**Human brain microvascular endothelial cells after 24 h of 50 µM morphine**

Primary human brain microvascular endothelial cells were exposed to 50 µM morphine for 24 hours and compared with untreated cells grown alongside. Morphine is an opioid analgesic that reaches the brain by crossing the endothelium of the blood-brain barrier, and this concentration was chosen as one that did not reduce cell viability or release lactate dehydrogenase.

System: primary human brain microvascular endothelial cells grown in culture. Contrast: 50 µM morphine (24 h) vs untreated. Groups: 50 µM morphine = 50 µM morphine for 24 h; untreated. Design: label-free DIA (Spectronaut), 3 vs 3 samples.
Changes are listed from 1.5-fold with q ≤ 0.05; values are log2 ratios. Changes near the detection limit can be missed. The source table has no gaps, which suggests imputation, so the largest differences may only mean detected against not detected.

Of 5327 proteins tested, 16 were higher and 38 lower in “50 µM morphine” than in “untreated”.

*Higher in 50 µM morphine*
Gamma-tubulin complex component 3 (TUBGCP3) [Q96CW5]: +0.9; Large ribosomal subunit protein eL15 (RPL15) [P61313]: +0.9; Proliferation marker protein Ki-67 (MKI67) [P46013]: +0.8; Stearoyl-CoA desaturase (SCD) [O00767]: +0.8; Aurora kinase B (AURKB) [Q96GD4]: +0.8; Endothelial lipase (LIPG) [Q9Y5X9]: +0.8; Kinesin-like protein KIF2C (KIF2C) [Q99661]: +0.7; CCN family member 1 (CCN1) [O00622]: +0.7; Hydroxymethylglutaryl-CoA synthase, cytoplasmic (HMGCS1) [Q01581]: +0.7; Asparagine synthetase [glutamine-hydrolyzing] (ASNS) [P08243]: +0.7; Acyl-CoA 6-desaturase (FADS2) [O95864]: +0.7; Transforming acidic coiled-coil-containing protein 3 (TACC3) [Q9Y6A5]: +0.7; Ribosome biogenesis protein BMS1 homolog (BMS1) [Q14692]: +0.6; Low-density lipoprotein receptor (LDLR) [P01130]: +0.6; Ephrin type-A receptor 2 (EPHA2) [P29317]: +0.6; Monoglyceride lipase (MGLL) [Q99685]: +0.6.

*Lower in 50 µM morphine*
Clusterin (CLU) [P10909]: -1.3; GIMAP1-GIMAP5 [_SEDNLSATPPALR_.2]: -1.1; Cadherin-13 (CDH13) [P55290]: -1.1; Sialate O-acetylesterase (SIAE) [Q9HAT2]: -1.1; Fatty acid-binding protein, adipocyte (FABP4) [P15090]: -1.0; LIM and calponin homology domains-containing protein 1 (LIMCH1) [Q9UPQ0]: -1.0; Aldehyde dehydrogenase 1A1 (ALDH1A1) [P00352]: -0.9; Cyclin-dependent kinase inhibitor 1B (CDKN1B) [P46527]: -0.9; Tissue factor pathway inhibitor (TFPI) [P10646]: -0.9; von Willebrand factor (VWF) [P04275]: -0.8; Acid ceramidase (ASAH1) [Q13510]: -0.8; Dipeptidyl peptidase 2 (DPP7) [Q9UHL4]: -0.8; Lysosomal alpha-glucosidase (GAA) [P10253]: -0.8; Programmed cell death protein 4 (PDCD4) [Q53EL6]: -0.8.
Netrin-4 (NTN4) [Q9HB63]: -0.8; Paladin (PALD1) [Q9ULE6]: -0.7; Actin-binding LIM protein 1 (ABLIM1) [O14639]: -0.7; GTPase IMAP family member 7 (GIMAP7) [Q8NHV1]: -0.7; Broad substrate specificity ATP-binding cassette transporter ABCG2 (ABCG2) [Q9UNQ0]: -0.7; Phosphatidylinositol 4-phosphate 3-kinase C2 domain-containing subunit beta (PIK3C2B) [O00750]: -0.7; Beta-hexosaminidase subunit alpha (HEXA) [P06865]: -0.7; Transport and Golgi organization protein 2 homolog (TANGO2) [Q6ICL3]: -0.7; GTPase IMAP family member 8 (GIMAP8) [Q8ND71]: -0.7; Acetyl-coenzyme A synthetase 2-like, mitochondrial (ACSS1) [Q9NUB1]: -0.7; Gelsolin (GSN) [P06396]: -0.6; Ferritin light chain (FTL) [P02792]: -0.6; Lysosomal alpha-mannosidase (MAN2B1) [O00754]: -0.6; Uridine diphosphate glucose pyrophosphatase NUDT14 (NUDT14) [O95848]: -0.6.
Hydroxymethylglutaryl-CoA lyase, mitochondrial (HMGCL) [P35914]: -0.6; Medium-chain acyl-CoA ligase ACSF2, mitochondrial (ACSF2) [Q96CM8]: -0.6; Acylphosphatase-2 (ACYP2) [P14621]: -0.6; IgG receptor FcRn large subunit p51 (FCGRT) [P55899]: -0.6; Progranulin (GRN) [P28799]: -0.6; Lysosomal Pro-X carboxypeptidase (PRCP) [P42785]: -0.6; Tripeptidyl-peptidase 1 (TPP1) [O14773]: -0.6; Methylmalonate-semialdehyde/malonate-semialdehyde dehydrogenase [acylating], mitochondrial (ALDH6A1) [Q02252]: -0.6; Prosaposin (PSAP) [P07602]: -0.6; Deoxyribonuclease-2-alpha (DNASE2) [O00115]: -0.6.

Proteins of mitosis and cell division (Ki-67, Aurora kinase B, KIF2C, TACC3) rise together with enzymes and receptors of sterol and fatty acid synthesis (HMGCS1, LDLR, SCD, FADS2), pointing to more actively dividing, lipid-synthesising cells. Falling proteins include von Willebrand factor, cadherin-13, several GIMAP GTPases and a set of lysosomal hydrolases (GAA, HEXA, MAN2B1, ASAH1). A shift in proliferation of this kind can also follow small differences in cell density between flasks, so it is best read alongside other doses. The replicates are parallel flasks of the same commercial primary cells, not cells from different donors.